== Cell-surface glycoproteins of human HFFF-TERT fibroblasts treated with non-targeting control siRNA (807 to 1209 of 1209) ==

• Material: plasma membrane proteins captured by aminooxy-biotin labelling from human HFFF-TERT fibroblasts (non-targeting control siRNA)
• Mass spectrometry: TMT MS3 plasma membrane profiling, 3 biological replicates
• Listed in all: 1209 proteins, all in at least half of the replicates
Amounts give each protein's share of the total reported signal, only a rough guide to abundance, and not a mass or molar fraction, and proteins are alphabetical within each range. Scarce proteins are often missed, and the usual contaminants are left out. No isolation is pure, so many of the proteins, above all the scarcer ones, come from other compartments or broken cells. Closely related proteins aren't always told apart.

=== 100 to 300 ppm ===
• ABCB1 [usual location: cell membrane and apical cell membrane]
• ACSL4 [usual location: mitochondrion and peroxisome]
• ADGRG6 [usual location: cell membrane]
• ADRB2 [usual location: cell membrane and early endosome]
• AOC1 [usual location: secreted and extracellular space]
• APOE [usual location: secreted and extracellular space]
• ARL3 [usual location: Golgi and cytoplasm]
• ATP8B2 [usual location: cell membrane and endoplasmic reticulum]
• BCAP31 [usual location: endoplasmic reticulum]
• BST1 [usual location: cell membrane]
• BZW1
• C3orf18 [usual location: membrane]
• CAST
• CCNYL1 [usual location: cell membrane]
• CD36 [usual location: cell membrane and membrane raft]
• CD9 [usual location: cell membrane and membrane]
• CDC42 [usual location: cell membrane and cytoplasm]
• CLCN3 [usual location: early endosome membrane and late endosome membrane]
• COPB2 [usual location: cytoplasm and cytosol]
• CSDE1 [usual location: cytoplasm and stress granule]
• CSTB [usual location: cytoplasm and nucleus]
• CTPS1 [usual location: cytoplasm and cytosol]
• CTSD [usual location: lysosome and melanosome]
• DNASE1L1 [usual location: endoplasmic reticulum]
• DOK1 [usual location: cytoplasm and nucleus]
• DPYSL2 [usual location: cytoplasm and cytosol]
• DSTN
• EFEMP1 [usual location: secreted and extracellular space]
• EIF2S2 [usual location: cytoplasm and cytosol]
• FGFRL1 [usual location: membrane]
• FKBP8 [usual location: mitochondrion]
• FKBP9 [usual location: endoplasmic reticulum]
• GBF1 [usual location: Golgi and endoplasmic reticulum]
• GLG1 [usual location: Golgi and cytoplasm]
• GLS [usual location: mitochondrion and cytoplasm]
• GNAI3 [usual location: cytoplasm and cell membrane]
• GOLIM4 [usual location: Golgi and endosome membrane]
• GORASP2 [usual location: Golgi and endoplasmic reticulum]
• GPD2 [usual location: mitochondrion]
• GPR68 [usual location: cell membrane]
• GREM1 [usual location: secreted]
• GSPT1
• HLCS [usual location: cytoplasm and mitochondrion]
• HNRNPF [usual location: nucleus and nucleoplasm]
• HNRNPM [usual location: nucleus and nucleolus]
• HSPA1B [usual location: cytoplasm and cytoskeleton]
• LAMP2 [usual location: lysosome and endosome membrane]
• LDLRAD3 [usual location: cell membrane]
• LUC7L
• LY75 [usual location: membrane]
• MACF1 [usual location: cytoplasm and cytoskeleton]
• MAP2K3
• MAP4K4 [usual location: cytoplasm]
• NARS1 [usual location: cytoplasm]
• NCEH1 [usual location: cell membrane and microsome]
• NEDD4L [usual location: cytoplasm and Golgi]
• NTN4 [usual location: secreted and extracellular space]
• NUCB1 [usual location: Golgi and cytoplasm]
• P3H1 [usual location: endoplasmic reticulum and secreted]
• PDIA6 [usual location: endoplasmic reticulum and cell membrane]
• PPIB [usual location: virion and endoplasmic reticulum]
• PRDX3 [usual location: mitochondrion and cytoplasm]
• RANGAP1 [usual location: cytoplasm and nucleus]
• RHOG [usual location: cell membrane]
• RPL27A [usual location: cytoplasm]
• RPL6 [usual location: cytoplasm and cytosol]
• RPL8 [usual location: cytoplasm]
• RPS14 [usual location: cytoplasm and nucleus]
• RPS27 [usual location: cytoplasm and nucleus]
• SCRIB [usual location: cell membrane and cell junction]
• SEC24D [usual location: cytoplasmic vesicle and copii-coated vesicle membrane]
• SEMA7A [usual location: cell membrane]
• SEPTIN11 [usual location: cytoplasm and cytoskeleton]
• SERINC1 [usual location: endoplasmic reticulum]
• SFXN3 [usual location: mitochondrion]
• SLC16A2 [usual location: cell membrane and apical cell membrane]
• SLC22A4 [usual location: apical cell membrane and basal cell membrane]
• SLC38A4 [usual location: cell membrane and cell projection]
• SLC7A11 [usual location: cell membrane and cell projection]
• SNX6 [usual location: early endosome and early endosome membrane]
• SORL1 [usual location: Golgi and endosome membrane]
• SRGAP1
• SRSF2 [usual location: nucleus and nucleoplasm]
• STRA6 [usual location: cell membrane]
• STT3B [usual location: endoplasmic reticulum]
• TAOK1 [usual location: cytoplasm]
• TAOK2 [usual location: cytoplasmic vesicle membrane and cytoplasm]
• TBC1D10B [usual location: cytoplasm and cell membrane]
• THBS2
• TMED9 [usual location: endoplasmic reticulum and Golgi]
• TMEM165 [usual location: Golgi]
• TMEM237 [usual location: membrane and cell projection]
• TMEM26 [usual location: membrane]
• TNFAIP2
• TNPO3 [usual location: nucleus and cytoplasm]
• TOMM40 [usual location: mitochondrion]
• TOMM70 [usual location: mitochondrion]
• TPI1 [usual location: cytoplasm]
• TRAM1 [usual location: endoplasmic reticulum]
• TSPO [usual location: mitochondrion]
• TULP3 [usual location: nucleus and cell membrane]
• TYRO3 [usual location: cell membrane]
• USO1 [usual location: cytoplasm and cytosol]
• USP5 [usual location: cytoplasm and stress granule]
• VCP [usual location: cytoplasm and cytosol]
• VPS13C [usual location: mitochondrion and lipid droplet]
• VSIG10 [usual location: membrane]
• WDFY3 [usual location: nucleus and cytoplasm]
• XPOT [usual location: nucleus and cytoplasm]
• ZDHHC2 [usual location: postsynaptic density and postsynaptic recycling endosome membrane]

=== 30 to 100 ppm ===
• ABR [usual location: cell projection and dendritic spine]
• ACOT9 [usual location: mitochondrion]
• ADAMTSL1 [usual location: secreted and extracellular space]
• AGFG1 [usual location: nucleus and cytoplasmic vesicle]
• ANKH [usual location: cell membrane]
• ANLN [usual location: nucleus and cytoplasm]
• ANXA5
• AP2A1 [usual location: cell membrane and membrane]
• ARFGEF1 [usual location: cytoplasm and perinuclear region]
• ARHGAP12
• ARHGAP29
• ARHGEF1 [usual location: cytoplasm and membrane]
• ARL6IP4 [usual location: nucleus and nucleolus]
• ATP5F1B [usual location: mitochondrion]
• BACE1 [usual location: cell membrane and Golgi]
• BIRC6 [usual location: Golgi and endosome]
• BOC [usual location: cell membrane]
• BTN3A2 [usual location: cell membrane]
• C11orf24 [usual location: cell membrane and Golgi]
• C1orf159 [usual location: membrane]
• C3 [usual location: secreted and cell surface]
• C4B [usual location: secreted and synapse]
• CALD1 [usual location: cytoplasm and cytoskeleton]
• CARMIL1 [usual location: cytoplasm and cytoskeleton]
• CARS1 [usual location: cytoplasm]
• CASK [usual location: nucleus and cytoplasm]
• CCN2 [usual location: secreted and extracellular space]
• CCT2 [usual location: cytoplasm]
• CD14 [usual location: cell membrane and secreted]
• CDC42EP1 [usual location: endomembrane system and cytoplasm]
• CDC42EP3 [usual location: endomembrane system and cytoplasm]
• CLEC3B [usual location: secreted]
• CLIC4 [usual location: cytoplasm and cytoskeleton]
• CNN3
• CNOT1 [usual location: cytoplasm and p-body]
• COL11A1 [usual location: secreted and extracellular space]
• COL16A1 [usual location: secreted and extracellular space]
• COL4A2 [usual location: secreted and extracellular space]
• COLGALT1 [usual location: endoplasmic reticulum]
• CRTAP [usual location: secreted and extracellular space]
• CSF2RA [usual location: cell membrane and secreted]
• DAB2 [usual location: cytoplasm and cytoplasmic vesicle]
• DARS1 [usual location: cytoplasm and cytosol]
• DDX17 [usual location: nucleus and nucleolus]
• DDX3X [usual location: cell membrane and nucleus]
• DIP2C
• DLG1 [usual location: cell membrane and basolateral cell membrane]
• DLL4 [usual location: cell membrane]
• DNAJA1 [usual location: membrane and cytoplasm]
• DNAJC6 [usual location: cytoplasmic vesicle and clathrin-coated vesicle]
• DOCK7 [usual location: cell projection and axon]
• DPM1 [usual location: endoplasmic reticulum]
• ECM1 [usual location: secreted and extracellular space]
• EEF1G
• EHBP1 [usual location: cytoplasm and membrane]
• EIF3A [usual location: cytoplasm]
• EIF6 [usual location: cytoplasm and nucleus]
• ELFN1 [usual location: membrane and cell projection]
• ELFN2 [usual location: membrane]
• EREG [usual location: secreted and extracellular space]
• ERGIC3 [usual location: endoplasmic reticulum and Golgi]
• ETFA [usual location: mitochondrion]
• EXOC4 [usual location: midbody and midbody ring]
• EXOC8 [usual location: cytoplasm and perinuclear region]
• F10 [usual location: secreted]
• FAM114A1 [usual location: cytoplasm]
• FAM171A2 [usual location: membrane]
• FARP1 [usual location: cell membrane and synapse]
• FBXW10
• FCGRT [usual location: cell membrane and endosome membrane]
• FDFT1 [usual location: endoplasmic reticulum]
• FOXQ1 [usual location: nucleus]
• FST [usual location: secreted and nucleus]
• FZD8 [usual location: membrane and Golgi]
• GALE
• GBA1 [usual location: lysosome]
• GBE1
• GDI2 [usual location: cytoplasm and membrane]
• GFPT1
• GIPC1 [usual location: cytoplasm and membrane]
• GLRX3 [usual location: cytoplasm and cytosol]
• GLUD1 [usual location: mitochondrion and endoplasmic reticulum]
• GNA12 [usual location: cell membrane and lateral cell membrane]
• GNAI1 [usual location: nucleus and cytoplasm]
• GNG12 [usual location: cell membrane]
• GOLGB1 [usual location: Golgi]
• GOLM1 [usual location: Golgi]
• GPR161 [usual location: cell projection and cilium membrane]
• GPRC5A [usual location: cell membrane and cytoplasmic vesicle membrane]
• GSTP1 [usual location: cytoplasm and mitochondrion]
• GTF2I [usual location: cytoplasm and nucleus]
• H1-5 [usual location: nucleus and chromosome]
• H4C1 [usual location: nucleus and chromosome]
• HSPA2 [usual location: cytoplasm and cytoskeleton]
• HSPB1 [usual location: cytoplasm and nucleus]
• HTRA1 [usual location: cell membrane and secreted]
• IGFBP3 [usual location: secreted and nucleus]
• IL17RC [usual location: cell membrane]
• IPO4 [usual location: cytoplasm and nucleus]
• ITCH [usual location: cell membrane and cytoplasm]
• ITFG1 [usual location: secreted and membrane]
• ITGA10 [usual location: membrane]
• KIAA1549 [usual location: membrane and cell projection]
• KPNA3 [usual location: cytoplasm and nucleus]
• LANCL1 [usual location: cytoplasm and cell membrane]
• LBR [usual location: nucleus and endoplasmic reticulum]
• LGALS8 [usual location: cytoplasmic vesicle and cytoplasm]
• LMNA [usual location: nucleus and nucleoplasm]
• LRFN4 [usual location: membrane]
• LRIG2 [usual location: cell membrane and cytoplasm]
• LRP10 [usual location: membrane and coated pit]
• LTBP4 [usual location: secreted and extracellular space]
• MAPK1 [usual location: cytoplasm and cytoskeleton]
• MARCKSL1 [usual location: cytoplasm and cytoskeleton]
• MARS1 [usual location: cytoplasm and cytosol]
• MATN2 [usual location: secreted]
• MBNL1 [usual location: nucleus and cytoplasm]
• MCM5 [usual location: nucleus and chromosome]
• MCM7 [usual location: nucleus and chromosome]
• MGRN1 [usual location: early endosome and cytoplasm]
• MIA3 [usual location: endoplasmic reticulum]
• MICB [usual location: cell membrane]
• MID1 [usual location: cytoplasm and cytoskeleton]
• MINK1 [usual location: cytoplasm and postsynaptic density]
• MMP16 [usual location: cell membrane and secreted]
• MMS19 [usual location: nucleus and cytoplasm]
• MTHFD1L [usual location: mitochondrion]
• MTMR14 [usual location: cytoplasm]
• MTOR [usual location: lysosome and endoplasmic reticulum]
• MUC1 [usual location: apical cell membrane and secreted]
• MYO10 [usual location: cytoplasm and cytosol]
• NAGPA [usual location: Golgi]
• NAP1L1 [usual location: nucleus and melanosome]
• NAPA [usual location: cell membrane]
• NAPG [usual location: membrane and Golgi]
• NBAS [usual location: cytoplasm and endoplasmic reticulum]
• NCDN [usual location: cytoplasm and cytosol]
• NCL [usual location: nucleus and nucleolus]
• NCR3LG1 [usual location: cell membrane]
• NDRG3
• NDUFA4 [usual location: mitochondrion]
• NPC1 [usual location: late endosome membrane and lysosome]
• NPDC1 [usual location: membrane]
• NRDC [usual location: mitochondrion and cell projection]
• NSF [usual location: cytoplasm]
• NUMB [usual location: cell membrane and endosome membrane]
• OPA1 [usual location: mitochondrion]
• OXTR [usual location: cell membrane]
• P4HA2 [usual location: endoplasmic reticulum]
• PACC1 [usual location: cell membrane]
• PAICS
• PALM2AKAP2 [usual location: apical cell membrane]
• PAPSS2
• PCDH9 [usual location: cell membrane]
• PCNA [usual location: nucleus]
• PDLIM5 [usual location: postsynaptic density and presynapse]
• PELI3
• PGD [usual location: cytoplasm]
• PGP
• PHLDB1
• PIANP [usual location: membrane]
• PICALM [usual location: cell membrane and membrane]
• PLCB1 [usual location: nucleus and cytoplasm]
• PLCD1
• PLPP1 [usual location: cell membrane and apical cell membrane]
• PLSCR1 [usual location: cell membrane and nucleus]
• PLSCR3 [usual location: mitochondrion and nucleus]
• PLVAP [usual location: cell membrane and membrane]
• PPA1 [usual location: cytoplasm]
• PPFIBP1 [usual location: cytoplasm and cell cortex]
• PPIG [usual location: nucleus]
• PPM1G [usual location: cytoplasm and membrane]
• PPP1CA [usual location: cytoplasm and nucleus]
• PPP2R2A
• PRDX5 [usual location: mitochondrion and cytoplasm]
• PRG4 [usual location: secreted]
• PRPS2
• PSME2
• PTGS1 [usual location: microsome membrane and endoplasmic reticulum]
• PTPN13 [usual location: cytoplasm and cytoskeleton]
• PTPRC [usual location: cell membrane and membrane raft]
• PTTG1IP [usual location: membrane and cytoplasm]
• PXN [usual location: cytoplasm and cytoskeleton]
• QARS1 [usual location: cytoplasm and cytosol]
• RAB13 [usual location: cell membrane and cytoplasmic vesicle membrane]
• RAB18 [usual location: endoplasmic reticulum and Golgi]
• RAB27A [usual location: membrane and melanosome]
• RAB5A [usual location: cell membrane and early endosome membrane]
• RAB5B [usual location: cell membrane and early endosome membrane]
• RANBP1
• RAP1GDS1 [usual location: cytoplasm and cytosol]
• RFX5 [usual location: nucleus]
• RGMB [usual location: cell membrane and membrane raft]
• RIPOR1 [usual location: cytoplasm and Golgi]
• RND3 [usual location: Golgi]
• RO60 [usual location: cytoplasm]
• RPL12 [usual location: cytoplasm]
• RPL13 [usual location: cytoplasm]
• RPL17 [usual location: cytoplasm]
• RPL3 [usual location: nucleus and nucleolus]
• RPL34 [usual location: cytoplasm and cytosol]
• RPS11 [usual location: cytoplasm and nucleus]
• RPS12 [usual location: cytoplasm and nucleus]
• RPS16 [usual location: cytoplasm and nucleus]
• RPS20 [usual location: cytoplasm]
• RPS23 [usual location: cytoplasm and cytosol]
• RPS3A [usual location: cytoplasm and nucleus]
• S1PR2 [usual location: cell membrane]
• SCAMP3 [usual location: membrane]
• SCARA3 [usual location: endoplasmic reticulum and Golgi]
• SEC16A [usual location: endoplasmic reticulum and Golgi]
• SEC23A [usual location: cytoplasmic vesicle and copii-coated vesicle membrane]
• SEC23IP [usual location: cytoplasmic vesicle and copii-coated vesicle membrane]
• SEMA3C [usual location: secreted]
• SERBP1 [usual location: cytoplasm and nucleus]
• SERINC5 [usual location: cell membrane and cytoplasm]
• SERPINF1 [usual location: secreted and melanosome]
• SIGIRR [usual location: membrane]
• SLC12A9 [usual location: cell membrane and lysosome]
• SLC17A5 [usual location: basolateral cell membrane and cytoplasmic vesicle]
• SLC23A2 [usual location: cell membrane]
• SLC25A20 [usual location: mitochondrion]
• SLC35B2 [usual location: Golgi]
• SLC38A10 [usual location: membrane]
• SLC44A1 [usual location: cell membrane and mitochondrion]
• SMAD2 [usual location: cytoplasm and nucleus]
• SMAD3 [usual location: cytoplasm and nucleus]
• SNTB1 [usual location: cell membrane and sarcolemma]
• SPARC [usual location: secreted and extracellular space]
• SPART [usual location: cytoplasm and midbody]
• SQSTM1 [usual location: cytoplasmic vesicle and autophagosome]
• SRP68 [usual location: cytoplasm and nucleus]
• SRPRA [usual location: endoplasmic reticulum]
• SRSF4 [usual location: nucleus]
• SSR1 [usual location: endoplasmic reticulum]
• SSRP1 [usual location: nucleus and nucleolus]
• STAT3 [usual location: cytoplasm and nucleus]
• STK24 [usual location: cytoplasm and nucleus]
• STX4 [usual location: cell membrane and cell projection]
• STXBP6 [usual location: cytoplasm and membrane]
• SUB1 [usual location: nucleus]
• SURF4 [usual location: endoplasmic reticulum and Golgi]
• TDRD6 [usual location: cytoplasm]
• TGFB1 [usual location: secreted and extracellular space]
• TGFB1I1 [usual location: cell junction and focal adhesion]
• TGFBR1 [usual location: cell membrane and cell junction]
• TIMP1 [usual location: secreted]
• TMCO1 [usual location: endoplasmic reticulum and Golgi]
• TMEM109 [usual location: nucleus and endoplasmic reticulum]
• TNFRSF10A [usual location: cell membrane and membrane raft]
• TNS3 [usual location: cell junction and focal adhesion]
• TPP2 [usual location: cytoplasm and nucleus]
• TPRA1 [usual location: membrane]
• TRAP1 [usual location: mitochondrion]
• TRPA1 [usual location: cell membrane]
• TRPM4 [usual location: cell membrane and endoplasmic reticulum]
• TUBA4A [usual location: cytoplasm and cytoskeleton]
• TXNDC15 [usual location: cell projection and cilium membrane]
• TXNL1 [usual location: cytoplasm and nucleus]
• ULBP2 [usual location: cell membrane and endoplasmic reticulum]
• UNC45A [usual location: cytoplasm and perinuclear region]
• VAPA [usual location: endoplasmic reticulum and cell membrane]
• VDAC1 [usual location: mitochondrion and cell membrane]
• WARS1 [usual location: cytoplasm]
• WASF2 [usual location: cytoplasm and cytoskeleton]
• YARS1 [usual location: cytoplasm and nucleus]
• YES1 [usual location: cell membrane and cytoplasm]
• YIPF5 [usual location: endoplasmic reticulum and Golgi]
• ZDHHC20 [usual location: Golgi and cell membrane]

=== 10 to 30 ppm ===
• ACKR4 [usual location: early endosome and recycling endosome]
• ATP11B [usual location: recycling endosome membrane and early endosome]
• BPNT2 [usual location: Golgi]
• CAT [usual location: peroxisome]
• COL4A1 [usual location: secreted and extracellular space]
• DGKA [usual location: cytoplasm and cytosol]
• DHX9 [usual location: nucleus and nucleoplasm]
• ENDOD1 [usual location: secreted]
• ESYT2 [usual location: cell membrane and endoplasmic reticulum]
• EVA1A [usual location: endoplasmic reticulum and lysosome]
• IL7R [usual location: cell membrane and secreted]
• MCM4 [usual location: nucleus and chromosome]
• MIF [usual location: secreted and cytoplasm]
• MYADM [usual location: membrane]
• PIP4K2B [usual location: endoplasmic reticulum and cell membrane]
• PTPN11 [usual location: cytoplasm and nucleus]
• PTX3 [usual location: secreted]
• QSOX2 [usual location: membrane and secreted]
• RPS7 [usual location: cytoplasm and cytoskeleton]
• SRSF3 [usual location: nucleus and cytoplasm]
• THSD4 [usual location: secreted and extracellular space]
• TTMP [usual location: endoplasmic reticulum and cell membrane]
• VAV2

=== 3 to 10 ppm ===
• PPP1R18 [usual location: cytoplasm and cytoskeleton]